**Escherichia coli treC Trehalose-6-phosphate hydrolase [P28904]**

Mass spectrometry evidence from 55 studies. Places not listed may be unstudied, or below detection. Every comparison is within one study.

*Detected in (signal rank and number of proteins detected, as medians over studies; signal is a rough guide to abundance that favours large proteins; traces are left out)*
- cultured cells (Escherichia coli with Escherichia virus T7)  rank 260 of 2700 (1 study)
- cultured cells  rank 330 of 1800 (46 studies, middle half 190 to 620)
- cultured cells (Escherichia coli with Piromyces finnis)  rank 560 of 1600 (1 study)
- adhered cells  rank 550 of 1000 (1 study)
- cultured cells (Escherichia coli with Eggerthella lenta)  rank 740 of 1300 (1 study)
- cultured cells (Escherichia coli with Escherichia phage hildybeyeler)  rank 1100 of 2400 (1 study)
- biofilm  rank 1500 of 2400 (1 study)

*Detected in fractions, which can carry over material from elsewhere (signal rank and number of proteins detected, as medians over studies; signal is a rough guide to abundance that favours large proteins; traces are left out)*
- cultured cells, Tris-soluble fraction  rank 92 of 830 (1 study)
- cultured cells, inclusion bodies  rank 170 of 1100 (1 study)
- cultured cells, insoluble fraction  rank 220 of 1500 (2 studies, 110 to 320)

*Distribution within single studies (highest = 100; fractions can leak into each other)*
- fractions of cultured cells: Tris-soluble fraction 100

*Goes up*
- editing-deficient IleRS vs wild-type IleRS, both with clpB deletion and valine added — Escherichia coli K-12 cells — 4.9× (n=4)
- valine added vs no addition, editing-deficient IleRS with clpB deletion — Escherichia coli K-12 cells — 3.7× (n=4)
- norvaline added vs no addition, editing-deficient IleRS with clpB deletion — Escherichia coli K-12 cells — 2.1× (n=4)
- valine added vs no addition, editing-deficient IleRS — Escherichia coli K-12 cells — 3.7× (n=4)
- norvaline added vs no addition, editing-deficient IleRS — Escherichia coli K-12 cells — 1.9× (n=4)
- tusA deletion vs wild type — Escherichia coli BW25113 cells grown anaerobically in LB with nitrate — 1.6× (n=3)

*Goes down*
- L31 deletion vs wild type — Escherichia coli K-12 MG1655 cells — 1.9× (n=3)
- nanopillar surface NW-850-5 vs smooth titanium control surface — Escherichia coli K12 cells recovered from titanium discs after 24 h — 2.5× (n=3)
- aerobic vs anaerobic growth, wild type — Escherichia coli K-12 MG1655 cells grown in MOPS glucose minimal medium — 2.6× (n=3)
- 90 min outgrowth vs stationary phase (0 min) — Escherichia coli K-12 cells growing in LB — 2.8× (n=2)
- miaA deletion vs wild type — extraintestinal pathogenic Escherichia coli strain UTI89 grown in LB to mid-log phase — 1.8× (n=3)
- nitroxoline-resistant mutant M1 vs wild type — Escherichia coli ATCC 25922 grown to early stationary phase in Mueller-Hinton broth — 2× (n=4)
- nitroxoline-resistant mutant M7 vs wild type — Escherichia coli ATCC 25922 grown to early stationary phase in Mueller-Hinton broth — 1.7× (n=4)
- nitroxoline-resistant mutant M10 vs wild type — Escherichia coli ATCC 25922 grown to early stationary phase in Mueller-Hinton broth — 1.9× (n=4)
- 5x rnpA49 amplification vs rnpA49 parent, both at 40 C — Escherichia coli K-12 MG1655 cultures — 1.5× (n=2)
- 2,2'-dipyridyl (iron chelation) vs no chelator, in tusA deletion — Escherichia coli BW25113 cells grown anaerobically in LB with nitrate — 2.3× (n=3)
- glucose plus casamino acids vs glucose only, strain LY177 — Escherichia coli cells grown in M9 minimal medium — 1.8× (n=3)